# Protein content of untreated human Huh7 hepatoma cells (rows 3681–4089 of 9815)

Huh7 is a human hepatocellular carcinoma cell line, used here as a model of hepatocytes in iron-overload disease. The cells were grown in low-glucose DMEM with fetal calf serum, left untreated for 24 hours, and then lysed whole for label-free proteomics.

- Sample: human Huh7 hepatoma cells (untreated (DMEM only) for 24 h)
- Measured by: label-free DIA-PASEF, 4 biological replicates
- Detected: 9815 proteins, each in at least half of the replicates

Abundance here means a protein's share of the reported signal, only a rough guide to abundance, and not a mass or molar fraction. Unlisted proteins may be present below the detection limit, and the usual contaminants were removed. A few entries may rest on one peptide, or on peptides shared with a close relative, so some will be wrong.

- GUK1 [Q16774]	45 ppm
- RNF170 [Q96K19]	45 ppm
- CEP76 [Q8TAP6]	45 ppm
- PHKA2 [P46019]	45 ppm
- CDYL [Q9Y232]	45 ppm
- GTSF1 [Q8WW33]	45 ppm
- KCMF1 [Q9P0J7]	45 ppm
- MRPS10 [P82664]	45 ppm
- NCAPD3 [P42695]	45 ppm
- BAG4 [O95429]	45 ppm
- ZBTB32 [Q9Y2Y4]	44 ppm
- MBNL1 [Q9NR56]	44 ppm
- KLC4 [Q9NSK0]	44 ppm
- CPQ [Q9Y646]	44 ppm
- RNF31 [Q96EP0]	44 ppm
- ACAD8 [Q9UKU7]	44 ppm
- CSTF2T [Q9H0L4]	44 ppm
- MED21 [Q13503]	44 ppm
- CDK4 [P11802]	44 ppm
- GOLPH3L [Q9H4A5]	44 ppm
- RBM19 [Q9Y4C8]	44 ppm
- SNX12 [Q9UMY4]	44 ppm
- COQ8A [Q8NI60]	44 ppm
- CEACAM1 [P13688]	44 ppm
- VPS18 [Q9P253]	44 ppm
- KIF15 [Q9NS87]	44 ppm
- SLC16A7 [O60669]	44 ppm
- UFC1 [Q9Y3C8]	44 ppm
- AASS [Q9UDR5]	44 ppm
- ABHD16A [O95870]	44 ppm
- GNB1L [Q9BYB4]	44 ppm
- CHIC2 [Q9UKJ5]	44 ppm
- ANO10 [Q9NW15]	44 ppm
- TAB3 [Q8N5C8]	44 ppm
- MAP4K3 [Q8IVH8]	44 ppm
- GTPBP6 [O43824]	44 ppm
- TTC27 [Q6P3X3]	44 ppm
- PLAAT3 [P53816]	44 ppm
- RCE1 [Q9Y256]	44 ppm
- PRPS1 [P60891]	44 ppm
- SCAF8 [Q9UPN6]	44 ppm
- SERPINE2 [P07093]	44 ppm
- TMEM179B [Q7Z7N9]	44 ppm
- NIT1 [Q86X76]	44 ppm
- LPCAT1 [Q8NF37]	44 ppm
- OXA1L [Q15070]	44 ppm
- SURF6 [O75683]	44 ppm
- ZMYND8 [Q9ULU4]	44 ppm
- RING1 [Q06587]	44 ppm
- GOSR1 [O95249]	44 ppm
- LAMA5 [O15230]	44 ppm
- SLAIN2 [Q9P270]	44 ppm
- CDC20 [Q12834]	43 ppm
- NOM1 [Q5C9Z4]	43 ppm
- TMEM106B [Q9NUM4]	43 ppm
- SERPINF1 [P36955]	43 ppm
- CHCHD2 [Q9Y6H1]	43 ppm
- RMND5A [Q9H871]	43 ppm
- GLUD2 [P49448]	43 ppm
- HDHD3 [Q9BSH5]	43 ppm
- CDK9 [P50750]	43 ppm
- FAM114A2 [Q9NRY5]	43 ppm
- CCDC137 [Q6PK04]	43 ppm
- MMP15 [P51511]	43 ppm
- DNAJB8 [Q8NHS0]	43 ppm
- PLCD1 [P51178]	43 ppm
- NDRG1 [Q92597]	43 ppm
- PLCB1 [Q9NQ66]	43 ppm
- UBXN4 [Q92575]	43 ppm
- SLC18B1 [Q6NT16]	43 ppm
- CMBL [Q96DG6]	43 ppm
- LIMD2 [Q9BT23]	43 ppm
- SERPINA5 [P05154]	43 ppm
- NIPSNAP3A [Q9UFN0]	43 ppm
- PLEKHG3 [A1L390]	43 ppm
- RAB43 [Q86YS6]	43 ppm
- ARHGAP17 [Q68EM7]	43 ppm
- CHUK [O15111]	43 ppm
- PRORP [O15091]	43 ppm
- CHCHD4 [Q8N4Q1]	43 ppm
- KIF1A [Q12756]	43 ppm
- DOCK6 [Q96HP0]	43 ppm
- EXOSC1 [Q9Y3B2]	43 ppm
- AKAP13 [Q12802]	43 ppm
- COL5A2 [P05997]	43 ppm
- COIL [P38432]	43 ppm
- BLZF1 [Q9H2G9]	43 ppm
- MAP2K7 [O14733]	43 ppm
- RPS6KC1 [Q96S38]	43 ppm
- CNPY4 [Q8N129]	43 ppm
- FRYL [O94915]	43 ppm
- COL1A2 [P08123]	43 ppm
- MPDZ [O75970]	43 ppm
- NRF1 [Q16656]	43 ppm
- INTS13 [Q9NVM9]	43 ppm
- LLPH [Q9BRT6]	43 ppm
- FOXRED1 [Q96CU9]	43 ppm
- SLMAP [Q14BN4]	43 ppm
- VPS51 [Q9UID3]	43 ppm
- RIPK1 [Q13546]	43 ppm
- LONP2 [Q86WA8]	43 ppm
- ZCCHC4 [Q9H5U6]	43 ppm
- NAA35 [Q5VZE5]	43 ppm
- LARP7 [Q4G0J3]	42 ppm
- NAA30 [Q147X3]	42 ppm
- SRA1 [Q9HD15]	42 ppm
- PLA2G15 [Q8NCC3]	42 ppm
- APPL1 [Q9UKG1]	42 ppm
- CHD8 [Q9HCK8]	42 ppm
- ASCC3 [Q8N3C0]	42 ppm
- UBXN6 [Q9BZV1]	42 ppm
- SMARCB1 [Q12824]	42 ppm
- SLC4A7 [Q9Y6M7]	42 ppm
- FBXL18 [Q96ME1]	42 ppm
- WWP2 [O00308]	42 ppm
- NDRG4 [Q9ULP0]	42 ppm
- DOP1A [Q5JWR5]	42 ppm
- BAG5 [Q9UL15]	42 ppm
- HPF1 [Q9NWY4]	42 ppm
- PIP4P1 [Q86T03]	42 ppm
- CRTAP [O75718]	42 ppm
- AAR2 [Q9Y312]	42 ppm
- DPH3 [Q96FX2]	42 ppm
- KDELR2 [P33947]	42 ppm
- PIGU [Q9H490]	42 ppm
- THOC5 [Q13769]	42 ppm
- SIPA1L3 [O60292]	42 ppm
- C1orf122 [Q6ZSJ8]	42 ppm
- HSPB8 [Q9UJY1]	42 ppm
- APOL2 [Q9BQE5]	42 ppm
- ADNP [Q9H2P0]	42 ppm
- MFN2 [O95140]	42 ppm
- MED15 [Q96RN5]	42 ppm
- NIPSNAP2 [O75323]	42 ppm
- TBC1D17 [Q9HA65]	42 ppm
- CCNA2 [P20248]	42 ppm
- DECR2 [Q9NUI1]	42 ppm
- NDRG3 [Q9UGV2]	42 ppm
- IPO8 [O15397]	42 ppm
- TATDN1 [Q6P1N9]	42 ppm
- DIS3L2 [Q8IYB7]	42 ppm
- DR1 [Q01658]	42 ppm
- PHLDB1 [Q86UU1]	42 ppm
- MID1 [O15344]	42 ppm
- DHX8 [Q14562]	42 ppm
- SRCAP [Q6ZRS2]	42 ppm
- TMEM87A [Q8NBN3]	42 ppm
- BORCS5 [Q969J3]	42 ppm
- UXS1 [Q8NBZ7]	42 ppm
- YOD1 [Q5VVQ6]	41 ppm
- LCLAT1 [Q6UWP7]	41 ppm
- WIZ [O95785]	41 ppm
- CRLF3 [Q8IUI8]	41 ppm
- CRACD [Q6ZU35]	41 ppm
- AGA [P20933]	41 ppm
- ICE1 [Q9Y2F5]	41 ppm
- BUD13 [Q9BRD0]	41 ppm
- MRPS21 [P82921]	41 ppm
- NUDT9 [Q9BW91]	41 ppm
- GTF3C3 [Q9Y5Q9]	41 ppm
- CLEC3B [P05452]	41 ppm
- KIF22 [Q14807]	41 ppm
- JUND [P17535]	41 ppm
- ROBO1 [Q9Y6N7]	41 ppm
- LRP5 [O75197]	41 ppm
- ADPRS [Q9NX46]	41 ppm
- ORC4 [O43929]	41 ppm
- MRPL34 [Q9BQ48]	41 ppm
- HDAC6 [Q9UBN7]	41 ppm
- POLE [Q07864]	41 ppm
- SPPL2A [Q8TCT8]	41 ppm
- LEMD2 [Q8NC56]	41 ppm
- AP3S2 [P59780]	41 ppm
- MTARC1 [Q5VT66]	41 ppm
- ASAP1 [Q9ULH1]	41 ppm
- CCDC59 [Q9P031]	41 ppm
- SPRYD4 [Q8WW59]	41 ppm
- AP1G2 [O75843]	41 ppm
- CDK11B [P21127]	41 ppm
- UBQLN4 [Q9NRR5]	41 ppm
- SENP6 [Q9GZR1]	41 ppm
- ATRN [O75882]	41 ppm
- MXRA8 [Q9BRK3]	41 ppm
- HAUS2 [Q9NVX0]	41 ppm
- SCML2 [Q9UQR0]	41 ppm
- ANKRD46 [Q86W74]	41 ppm
- VPS16 [Q9H269]	41 ppm
- LIN7C [Q9NUP9]	41 ppm
- METTL1 [Q9UBP6]	41 ppm
- ZFYVE16 [Q7Z3T8]	41 ppm
- DCUN1D5 [Q9BTE7]	41 ppm
- CDS2 [O95674]	41 ppm
- MT-CYB [P00156]	41 ppm
- PRKD2 [Q9BZL6]	41 ppm
- SLC19A1 [P41440]	41 ppm
- HEATR5B [Q9P2D3]	41 ppm
- WDR81 [Q562E7]	41 ppm
- RAB34 [Q9BZG1]	41 ppm
- SLC35B2 [Q8TB61]	41 ppm
- PI4KA [P42356]	41 ppm
- CHAC2 [Q8WUX2]	41 ppm
- UBL5 [Q9BZL1]	41 ppm
- ENDOG [Q14249]	41 ppm
- STAMBP [O95630]	41 ppm
- CAMSAP3 [Q9P1Y5]	41 ppm
- EXOSC9 [Q06265]	41 ppm
- ZC3H18 [Q86VM9]	41 ppm
- MCU [Q8NE86]	41 ppm
- NDUFA2 [O43678]	40 ppm
- DNAJC11 [Q9NVH1]	40 ppm
- KNOP1 [Q1ED39]	40 ppm
- EI24 [O14681]	40 ppm
- BSDC1 [Q9NW68]	40 ppm
- CMTR1 [Q8N1G2]	40 ppm
- B3GAT3 [O94766]	40 ppm
- SMYD4 [Q8IYR2]	40 ppm
- RPL26L1 [Q9UNX3]	40 ppm
- CEP83 [Q9Y592]	40 ppm
- SPC25 [Q9HBM1]	40 ppm
- C1orf198 [Q9H425]	40 ppm
- HIP1R [O75146]	40 ppm
- ISG20L2 [Q9H9L3]	40 ppm
- DPH5 [Q9H2P9]	40 ppm
- SELENOI [Q9C0D9]	40 ppm
- VMA21 [Q3ZAQ7]	40 ppm
- LSM5 [Q9Y4Y9]	40 ppm
- GPAA1 [O43292]	40 ppm
- GM2A [P17900]	40 ppm
- CKAP2L [Q8IYA6]	40 ppm
- PML [P29590]	40 ppm
- UGT8 [Q16880]	40 ppm
- LUZP1 [Q86V48]	40 ppm
- TSSC4 [Q9Y5U2]	40 ppm
- PPHLN1 [Q8NEY8]	40 ppm
- MPHOSPH6 [Q99547]	40 ppm
- TMEM41A [Q96HV5]	40 ppm
- NCBP3 [Q53F19]	40 ppm
- SNF8 [Q96H20]	40 ppm
- CTSE [P14091]	40 ppm
- DENND4C [Q5VZ89]	40 ppm
- NOA1 [Q8NC60]	40 ppm
- VPS36 [Q86VN1]	40 ppm
- NEB [P20929]	40 ppm
- CSNK1A1 [P48729]	40 ppm
- MFF [Q9GZY8]	40 ppm
- PHKB [Q93100]	40 ppm
- NACAD [O15069]	40 ppm
- CHAF1A [Q13111]	40 ppm
- PITPNA [Q00169]	40 ppm
- NOP10 [Q9NPE3]	40 ppm
- SEPHS2 [Q99611]	40 ppm
- FAM83H [Q6ZRV2]	40 ppm
- GTF3C2 [Q8WUA4]	40 ppm
- TMEM223 [A0PJW6]	40 ppm
- TSC2 [P49815]	40 ppm
- TMEM30A [Q9NV96]	40 ppm
- RINT1 [Q6NUQ1]	40 ppm
- HDDC2 [Q7Z4H3]	40 ppm
- ALAD [P13716]	40 ppm
- ATG16L1 [Q676U5]	40 ppm
- NVL [O15381]	40 ppm
- TRMT61A [Q96FX7]	40 ppm
- SMIM12 [Q96EX1]	40 ppm
- MEX3D [Q86XN8]	40 ppm
- MRPS28 [Q9Y2Q9]	40 ppm
- THADA [Q6YHU6]	39 ppm
- TUSC2 [O75896]	39 ppm
- THUMPD1 [Q9NXG2]	39 ppm
- DDX28 [Q9NUL7]	39 ppm
- RIPOR1 [Q6ZS17]	39 ppm
- POLR2J [P52435]	39 ppm
- SMARCC2 [Q8TAQ2]	39 ppm
- SYTL2 [Q9HCH5]	39 ppm
- GTPBP3 [Q969Y2]	39 ppm
- NF1 [P21359]	39 ppm
- CCDC85C [A6NKD9]	39 ppm
- PLPP6 [Q8IY26]	39 ppm
- CHDH [Q8NE62]	39 ppm
- QPRT [Q15274]	39 ppm
- PALS1 [Q8N3R9]	39 ppm
- NFYB [P25208]	39 ppm
- CHD2 [O14647]	39 ppm
- PIK3R2 [O00459]	39 ppm
- STX18 [Q9P2W9]	39 ppm
- NKRF [O15226]	39 ppm
- INTS8 [Q75QN2]	39 ppm
- YY1 [P25490]	39 ppm
- PTPMT1 [Q8WUK0]	39 ppm
- GPX4 [P36969]	39 ppm
- MDP1 [Q86V88]	39 ppm
- LSM14B [Q9BX40]	39 ppm
- PARG [Q86W56]	39 ppm
- SULT1C4 [O75897]	39 ppm
- WDR45 [Q9Y484]	39 ppm
- CIB1 [Q99828]	39 ppm
- ARMCX3 [Q9UH62]	39 ppm
- MAGI1 [Q96QZ7]	39 ppm
- SLC30A9 [Q6PML9]	39 ppm
- BNIP1 [Q12981]	39 ppm
- FKBP8 [Q14318]	39 ppm
- MPI [P34949]	39 ppm
- ANGPTL3 [Q9Y5C1]	39 ppm
- USP28 [Q96RU2]	39 ppm
- TTI2 [Q6NXR4]	39 ppm
- NEK9 [Q8TD19]	39 ppm
- HDAC1 [Q13547]	39 ppm
- CORO7 [P57737]	39 ppm
- SYNGR2 [O43760]	39 ppm
- POU2F1 [P14859]	39 ppm
- HPCAL1 [P37235]	39 ppm
- FOCAD [Q5VW36]	39 ppm
- CENPT [Q96BT3]	39 ppm
- TFB1M [Q8WVM0]	39 ppm
- PITHD1 [Q9GZP4]	39 ppm
- FRRS1 [Q6ZNA5]	39 ppm
- MIER1 [Q8N108]	39 ppm
- KIF1B [O60333]	39 ppm
- PAAF1 [Q9BRP4]	39 ppm
- ARHGEF12 [Q9NZN5]	39 ppm
- NEMP1 [O14524]	39 ppm
- MED10 [Q9BTT4]	39 ppm
- FBLIM1 [Q8WUP2]	39 ppm
- SECISBP2 [Q96T21]	39 ppm
- RILPL1 [Q5EBL4]	39 ppm
- CTDSPL2 [Q05D32]	39 ppm
- BPGM [P07738]	39 ppm
- PIP4K2A [P48426]	39 ppm
- SBF1 [O95248]	39 ppm
- SERINC1 [Q9NRX5]	38 ppm
- STX10 [O60499]	38 ppm
- SGSH [P51688]	38 ppm
- CSTF1 [Q05048]	38 ppm
- SLC26A6 [Q9BXS9]	38 ppm
- PRRC2B [Q5JSZ5]	38 ppm
- ALS2 [Q96Q42]	38 ppm
- BRI3BP [Q8WY22]	38 ppm
- UBAC1 [Q9BSL1]	38 ppm
- SMARCAD1 [Q9H4L7]	38 ppm
- SORBS3 [O60504]	38 ppm
- LRCH3 [Q96II8]	38 ppm
- RABGEF1 [Q9UJ41]	38 ppm
- NCK1 [P16333]	38 ppm
- MEAK7 [Q6P9B6]	38 ppm
- LRRC8A [Q8IWT6]	38 ppm
- SLC4A1AP [Q9BWU0]	38 ppm
- USE1 [Q9NZ43]	38 ppm
- SDC4 [P31431]	38 ppm
- WRN [Q14191]	38 ppm
- PNMA3 [Q9UL41]	38 ppm
- PPP1R12C [Q9BZL4]	38 ppm
- BRAT1 [Q6PJG6]	38 ppm
- NRM [Q8IXM6]	38 ppm
- NUP42 [O15504]	38 ppm
- CDC123 [O75794]	38 ppm
- DAPK3 [O43293]	38 ppm
- PXN [P49023]	38 ppm
- NCS1 [P62166]	38 ppm
- MFSD10 [Q14728]	38 ppm
- INTS9 [Q9NV88]	38 ppm
- CCDC51 [Q96ER9]	38 ppm
- WASH6P [Q9NQA3]	38 ppm
- TUBB1 [Q9H4B7]	38 ppm
- CNOT11 [Q9UKZ1]	38 ppm
- WDR11 [Q9BZH6]	38 ppm
- CDC23 [Q9UJX2]	38 ppm
- LIPA [P38571]	38 ppm
- PDRG1 [Q9NUG6]	38 ppm
- MLLT11 [Q13015]	38 ppm
- NAGLU [P54802]	38 ppm
- TRUB1 [Q8WWH5]	38 ppm
- PTTG1IP [P53801]	38 ppm
- EDEM3 [Q9BZQ6]	38 ppm
- COCH [O43405]	38 ppm
- RAPGEF1 [Q13905]	38 ppm
- MAP3K20 [Q9NYL2]	38 ppm
- WDHD1 [O75717]	38 ppm
- HAUS1 [Q96CS2]	38 ppm
- PKP4 [Q99569]	38 ppm
- NECAP1 [Q8NC96]	38 ppm
- SOWAHC [Q53LP3]	38 ppm
- TONSL [Q96HA7]	38 ppm
- ACAD11 [Q709F0]	38 ppm
- MT-ND6 [P03923]	38 ppm
- MZT2A [Q6P582]	38 ppm
- EMC10 [Q5UCC4]	38 ppm
- IAH1 [Q2TAA2]	38 ppm
- CALCOCO2 [Q13137]	38 ppm
- IKBKB [O14920]	38 ppm
- STK11IP [Q8N1F8]	38 ppm
- MAD1L1 [Q9Y6D9]	38 ppm
- SLC7A2 [P52569]	38 ppm
- FNTB [P49356]	38 ppm
- DNAAF5 [Q86Y56]	38 ppm
- NFATC2IP [Q8NCF5]	38 ppm
- NCOA7 [Q8NI08]	37 ppm
- RRM2B [Q7LG56]	37 ppm
- IFRD2 [Q12894]	37 ppm
- ZBTB40 [Q9NUA8]	37 ppm
- SLC49A4 [Q96SL1]	37 ppm
- KRTDAP [P60985]	37 ppm
- OXCT1 [P55809]	37 ppm
- DPH2 [Q9BQC3]	37 ppm
- C2orf49 [Q9BVC5]	37 ppm
- URGCP [Q8TCY9]	37 ppm
- CAMSAP2 [Q08AD1]	37 ppm
- ORC2 [Q13416]	37 ppm
- CFDP1 [Q9UEE9]	37 ppm
- YRDC [Q86U90]	37 ppm
- FBXO46 [Q6PJ61]	37 ppm